Escherichia coli qseC, Sensor protein QseC

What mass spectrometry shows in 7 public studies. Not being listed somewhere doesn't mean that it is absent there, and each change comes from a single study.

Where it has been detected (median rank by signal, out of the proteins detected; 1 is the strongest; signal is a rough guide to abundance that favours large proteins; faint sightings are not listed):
cultured cells [no. 1400 of 2000 (2 studies, 1000 to 1700)]

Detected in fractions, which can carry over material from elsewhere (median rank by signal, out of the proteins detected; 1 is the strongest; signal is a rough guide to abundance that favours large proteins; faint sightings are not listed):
cultured cells, membrane vesicles, gradient fraction 4 [no. 500 of 2000 (1 study)]
cultured cells, membrane vesicles, gradient fraction 5 [no. 550 of 2000 (1 study)]

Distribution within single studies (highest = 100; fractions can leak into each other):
fractions of cultured cells: membrane vesicles, gradient fraction 4 100, membrane vesicles, gradient fraction 3 87, membrane vesicles, gradient fraction 5 82, membrane vesicles, gradient fraction 6 67, down to membrane vesicles 33

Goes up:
sdsR deletion vs wild type [Escherichia coli K-12 MG1655 cells grown in Gutnick minimal medium and nitrogen-starved for 24 h]: 1.3× (n=3)
cystobactamid-resistant mutant vs wild type [Escherichia coli clinical isolate 3 cultured to early stationary phase]: 210× (n=4)
corramycin (0.125x MIC) vs DMSO [Escherichia coli ATCC 25922 cells grown in LB to early stationary phase]: 12× (n=4)
tolC ybjP double deletion vs wild type, exponential phase [Escherichia coli BW25113 cells grown in Mueller Hinton broth, exponential phase]: quantified only in ΔtolC ΔybjP exponential (n=3)
tolC ybjP double deletion vs wild type, stationary phase [Escherichia coli BW25113 cells grown in Mueller Hinton broth, stationary phase]: 1.7× (n=3)

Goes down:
cystobactamid-resistant mutant vs wild type [Escherichia coli clinical isolate 2 cultured to early stationary phase]: quantified only in Isolate 2 WT (n=4)